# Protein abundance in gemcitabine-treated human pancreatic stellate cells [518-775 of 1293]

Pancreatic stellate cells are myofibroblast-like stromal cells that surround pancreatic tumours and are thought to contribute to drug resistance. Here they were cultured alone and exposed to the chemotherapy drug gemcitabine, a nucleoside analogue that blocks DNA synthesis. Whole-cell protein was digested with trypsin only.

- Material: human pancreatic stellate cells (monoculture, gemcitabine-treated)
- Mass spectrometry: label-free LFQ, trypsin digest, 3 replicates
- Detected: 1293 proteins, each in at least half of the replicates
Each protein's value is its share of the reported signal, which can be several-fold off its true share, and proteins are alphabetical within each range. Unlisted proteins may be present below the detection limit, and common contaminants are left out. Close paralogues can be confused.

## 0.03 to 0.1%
symbol	protein
ACAA2	3-ketoacyl-CoA thiolase, mitochondrial
ACP1	Low molecular weight phosphotyrosine protein phosphatase
ACTR1A	Alpha-centractin
ADD3	Gamma-adducin
AKR1B1	Aldo-keto reductase family 1 member B1
ARID4A	AT-rich interactive domain-containing protein 4A
BAG3	BAG family molecular chaperone regulator 3
BANF1	Barrier-to-autointegration factor
BCAP31	B-cell receptor-associated protein 31
C1orf198	Uncharacterized protein C1orf198
CACYBP	Calcyclin-binding protein
CAMK2D	Calcium/calmodulin-dependent protein kinase type II subunit delta
CAPG	Macrophage-capping protein
CAPZA2	F-actin-capping protein subunit alpha-2
CAST	Calpastatin
CBX3	Chromobox protein homolog 3
CCT2	T-complex protein 1 subunit beta
CCT5	T-complex protein 1 subunit epsilon
CCT8	T-complex protein 1 subunit theta
CNDP2	Cytosolic non-specific dipeptidase
COL1A2	Collagen alpha-2(I) chain
CRIP2	Cysteine-rich protein 2
CRYZ	Quinone oxidoreductase
CS	Citrate synthase, mitochondrial
DDAH2	Putative hydrolase DDAH2
DDX1	ATP-dependent RNA helicase DDX1
DDX39B	Spliceosome RNA helicase DDX39B
DLST	Dihydrolipoyllysine-residue succinyltransferase component of 2-oxoglutarate dehydrogenase complex, mitochondrial
DYNC1H1	Cytoplasmic dynein 1 heavy chain 1
EHD1	EH domain-containing protein 1
EIF2S1	Eukaryotic translation initiation factor 2 subunit 1
EIF2S2	Eukaryotic translation initiation factor 2 subunit 2
EIF3C/EIF3CL	Eukaryotic translation initiation factor 3 subunit C
EIF4B	Eukaryotic translation initiation factor 4B
FH	Fumarate hydratase, mitochondrial
GRN	Progranulin
H1-0	Histone H1.0
HDLBP	Vigilin
HEBP1	Heme-binding protein 1
HMGB2	High mobility group protein B2
ILF3	Interleukin enhancer-binding factor 3
KHSRP	Far upstream element-binding protein 2
KPNB1	Importin subunit beta-1
LAP3	Cytosol aminopeptidase
LPP	Lipoma-preferred partner
MAPK1	Mitogen-activated protein kinase 1
MCTS1/MCTS2	Malignant T-cell-amplified sequence 1
ME1	NADP-dependent malic enzyme
NAP1L1	Nucleosome assembly protein 1-like 1
PAWR	PRKC apoptosis WT1 regulator protein
PDIA5	Protein disulfide-isomerase A5
PLEC	Plectin
PMM2	Phosphomannomutase 2
PMPCA	Mitochondrial-processing peptidase subunit alpha
PPP1R14A	Protein phosphatase 1 regulatory subunit 14A
PPP2CA	Serine/threonine-protein phosphatase 2A catalytic subunit alpha isoform
PRKAR1A	cAMP-dependent protein kinase type I-alpha regulatory subunit
PSMA2	Proteasome subunit alpha type-2
PSMC5	26S proteasome regulatory subunit 8
RAB11B/RAB11A	Ras-related protein Rab-11B
RAB1A	Ras-related protein Rab-1A
RAP1B/RAP1BL/RAP1A	Ras-related protein Rap-1b
REXO2	Oligoribonuclease, mitochondrial
RPL23	Large ribosomal subunit protein uL14
RTN4	Reticulon-4
RTRAF	RNA transcription, translation and transport factor protein
SMAP	Small acidic protein
SNRPN/SNRPB	Small nuclear ribonucleoprotein-associated protein N
SNX12	Sorting nexin-12
SRP9	Signal recognition particle 9 kDa protein
STRAP	Serine-threonine kinase receptor-associated protein
TBCB	Tubulin-folding cofactor B
TCEAL3/TCEAL5	Transcription elongation factor A protein-like 3
TFG	Protein TFG
TRIM28	Transcription intermediary factor 1-beta
UBE2V2	Ubiquitin-conjugating enzyme E2 variant 2
UFM1	Ubiquitin-fold modifier 1
USP5	Ubiquitin carboxyl-terminal hydrolase 5
VPS35	Vacuolar protein sorting-associated protein 35

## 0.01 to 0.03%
gene	name
ACADVL	Very long-chain specific acyl-CoA dehydrogenase, mitochondrial
ADD1	Alpha-adducin
ADK	Adenosine kinase
AIMP1	Aminoacyl tRNA synthase complex-interacting multifunctional protein 1
AK3	GTP:AMP phosphotransferase AK3, mitochondrial
ALDH18A1	Delta-1-pyrroline-5-carboxylate synthase
ALDH1L1	Cytosolic 10-formyltetrahydrofolate dehydrogenase
ALYREF	THO complex subunit 4
ANXA4	Annexin A4
APRT	Adenine phosphoribosyltransferase
ARCN1	Coatomer subunit delta
ARPC5L	Actin-related protein 2/3 complex subunit 5-like protein
ARSB	Arylsulfatase B
ATIC	Bifunctional purine biosynthesis protein ATIC
ATP6V1G1	V-type proton ATPase subunit G 1
BLVRA	Biliverdin reductase A
BOLA2	BolA-like protein 2
BPNT1	3'(2'),5'-bisphosphate nucleotidase 1
BTF3L4	Transcription factor BTF3 homolog 4
BZW1	eIF5-mimic protein 2
C1QBP	Complement component 1 Q subcomponent-binding protein, mitochondrial
CAND1	Cullin-associated NEDD8-dissociated protein 1
CAP2	Adenylyl cyclase-associated protein 2
CAPN1	Calpain-1 catalytic subunit
CAPNS1	Calpain small subunit 1
CAPRIN1	Caprin-1
CARHSP1	Calcium-regulated heat-stable protein 1
CCN2	CCN family member 2
CCT3	T-complex protein 1 subunit gamma
CCT6A	T-complex protein 1 subunit zeta
CCT7	T-complex protein 1 subunit eta
CDV3	Protein CDV3 homolog
CHCHD2/CHCHD2P9	Coiled-coil-helix-coiled-coil-helix domain-containing protein 2
CKAP4	Cytoskeleton-associated protein 4
COL6A1	Collagen alpha-1(VI) chain
CPNE3	Copine-3
CRK	Adapter molecule crk
CSDE1	Cold shock domain-containing protein E1
CZIB	CXXC motif containing zinc binding protein
DARS1	Aspartate--tRNA ligase, cytoplasmic
DCTN2	Dynactin subunit 2
DDB1	DNA damage-binding protein 1
DYNC1I2	Cytoplasmic dynein 1 intermediate chain 2
DYNLRB1	Dynein light chain roadblock-type 1
ECHS1	Enoyl-CoA hydratase, mitochondrial
EIF3B	Eukaryotic translation initiation factor 3 subunit B
EIF3I	Eukaryotic translation initiation factor 3 subunit I
EIF3J	Eukaryotic translation initiation factor 3 subunit J
EIF4G1	Eukaryotic translation initiation factor 4 gamma 1
EIF5	Eukaryotic translation initiation factor 5
EIF5B	Eukaryotic translation initiation factor 5B
EML4	Echinoderm microtubule-associated protein-like 4
ENO2	Gamma-enolase
ERO1A	ERO1-like protein alpha
ERP44	Endoplasmic reticulum resident protein 44
EWSR1	RNA-binding protein EWS
FBLIM1	Filamin-binding LIM protein 1
FDPS	Farnesyl pyrophosphate synthase
FSTL1	Follistatin-related protein 1
FUBP1	Far upstream element-binding protein 1
G3BP1	Ras GTPase-activating protein-binding protein 1
G3BP2	Ras GTPase-activating protein-binding protein 2
GATD3	Glutamine amidotransferase-like class 1 domain-containing protein 3, mitochondrial
GLOD4	Glyoxalase domain-containing protein 4
GLS	Glutaminase kidney isoform, mitochondrial
GMFB	Glia maturation factor beta
GPX4	Phospholipid hydroperoxide glutathione peroxidase GPX4
GRHPR	Glyoxylate reductase/hydroxypyruvate reductase
GSR	Glutathione reductase, mitochondrial
GSS	Glutathione synthetase
GSTM1/GSTM4	Glutathione S-transferase Mu 1
H4C1	Histone H4
HADHA	Trifunctional enzyme subunit alpha, mitochondrial
HAGH	Hydroxyacylglutathione hydrolase, mitochondrial
HGS	Hepatocyte growth factor-regulated tyrosine kinase substrate
HK1	Hexokinase-1
HNRNPAB	Heterogeneous nuclear ribonucleoprotein A/B
HNRNPDL	Heterogeneous nuclear ribonucleoprotein D-like
HNRNPUL1	Heterogeneous nuclear ribonucleoprotein U-like protein 1
HSPH1	Heat shock protein 105 kDa
IARS1	Isoleucine--tRNA ligase, cytoplasmic
IDH2	Isocitrate dehydrogenase [NADP], mitochondrial
IGFBP7	Insulin-like growth factor-binding protein 7
ILF2	Interleukin enhancer-binding factor 2
IPO5	Importin-5
IVD	Isovaleryl-CoA dehydrogenase, mitochondrial
KARS1	Lysine--tRNA ligase
KHDRBS1	KH domain-containing, RNA-binding, signal transduction-associated protein 1
KLC1	Kinesin light chain 1
LMCD1	LIM and cysteine-rich domains protein 1
LONP1	Lon protease homolog, mitochondrial
LRPAP1	Alpha-2-macroglobulin receptor-associated protein
LRRC47	Leucine-rich repeat-containing protein 47
LSM7	U6 snRNA-associated Sm-like protein LSm7
LTA4H	Leukotriene A-4 hydrolase
MAPK3	Mitogen-activated protein kinase 3
MAPRE2	Microtubule-associated protein RP/EB family member 2
MAT2A	S-adenosylmethionine synthase isoform type-2
METAP1	Methionine aminopeptidase 1
MPST	3-mercaptopyruvate sulfurtransferase
MRPL12	Large ribosomal subunit protein bL12m
MYO1B	Unconventional myosin-Ib
NACA	Nascent polypeptide-associated complex subunit alpha, muscle-specific form
NAXE	NAD(P)H-hydrate epimerase
NIBAN2	Protein Niban 2
NNMT	Nicotinamide N-methyltransferase
NUDC	Nuclear migration protein nudC
NUTF2	Nuclear transport factor 2
OGDH	2-oxoglutarate dehydrogenase complex component E1
P4HA2	Prolyl 4-hydroxylase subunit alpha-2
PABPC1/PABPC3	Polyadenylate-binding protein 1
PAFAH1B1	Platelet-activating factor acetylhydrolase IB subunit beta
PAFAH1B2	Platelet-activating factor acetylhydrolase IB subunit alpha2
PAK2	Serine/threonine-protein kinase PAK 2
PCBP2/PCBP3	Poly(rC)-binding protein 2
PDHB	Pyruvate dehydrogenase E1 component subunit beta, mitochondrial
PDXK	Pyridoxal kinase
PFDN5	Prefoldin subunit 5
PFDN6	Prefoldin subunit 6
PITPNA	Phosphatidylinositol transfer protein alpha isoform
PITPNB	Phosphatidylinositol transfer protein beta isoform
PITRM1	Presequence protease, mitochondrial
PPA2	Inorganic pyrophosphatase 2, mitochondrial
PPIC	Peptidyl-prolyl cis-trans isomerase C
PPP1CA	Serine/threonine-protein phosphatase PP1-alpha catalytic subunit
PPP1R12A	Protein phosphatase 1 regulatory subunit 12A
PPP2CB	Serine/threonine-protein phosphatase 2A catalytic subunit beta isoform
PRKAR2A	cAMP-dependent protein kinase type II-alpha regulatory subunit
PRKCA	Protein kinase C alpha type
PSMB6	Proteasome subunit beta type-6
PSMC2	26S proteasome regulatory subunit 7
PSMC6	26S proteasome regulatory subunit 10B
PSMD10	26S proteasome non-ATPase regulatory subunit 10
PSMD4	26S proteasome non-ATPase regulatory subunit 4
PSMD6	26S proteasome non-ATPase regulatory subunit 6
PSPH	Phosphoserine phosphatase
PTGR1	Prostaglandin reductase 1
PYGB	Glycogen phosphorylase, brain form
RAB6A	Ras-related protein Rab-6A
RAI14	Ankycorbin
RAP1GDS1	Rap1 GTPase-GDP dissociation stimulator 1
REEP5	Receptor expression-enhancing protein 5
RHOC	Rho-related GTP-binding protein RhoC
RO60	RNA-binding protein RO60
RPL38	Large ribosomal subunit protein eL38
RPS28	Small ribosomal subunit protein eS28
RUVBL1	RuvB-like 1
SEC23A	Protein transport protein Sec23A
SERF2	Small EDRK-rich factor 2
SHMT2	Serine hydroxymethyltransferase, mitochondrial
SNRPC	U1 small nuclear ribonucleoprotein C
SNRPD2	Small nuclear ribonucleoprotein Sm D2
SNRPD3	Small nuclear ribonucleoprotein Sm D3
SNRPG/SNRPGP15	Small nuclear ribonucleoprotein G
SNX3	Sorting nexin-3
SRI	Sorcin
SRP14	Signal recognition particle 14 kDa protein
STAM	Signal transducing adapter molecule 1
STAT1	Signal transducer and activator of transcription 1-alpha/beta
SUMO1/SUMO1P1	Small ubiquitin-related modifier 1
TAF15	TATA-binding protein-associated factor 2N
TCP1	T-complex protein 1 subunit alpha
TGFB1I1	Transforming growth factor beta-1-induced transcript 1 protein
TST	Thiosulfate sulfurtransferase
TUBB6	Tubulin beta-6 chain
U2AF1	Splicing factor U2AF 35 kDa subunit
U2AF2	Splicing factor U2AF 65 kDa subunit
UACA	Uveal autoantigen with coiled-coil domains and ankyrin repeats
UAP1	UDP-N-acetylhexosamine pyrophosphorylase
UBA2	SUMO-activating enzyme subunit 2
UBE2I	SUMO-conjugating enzyme UBC9
UGDH	UDP-glucose 6-dehydrogenase
USO1	General vesicular transport factor p115
USP14	Ubiquitin carboxyl-terminal hydrolase 14
UTRN	Utrophin
VAPA	Vesicle-associated membrane protein-associated protein A
VBP1	Prefoldin subunit 3
VPS29	Vacuolar protein sorting-associated protein 29
XRCC5	X-ray repair cross-complementing protein 5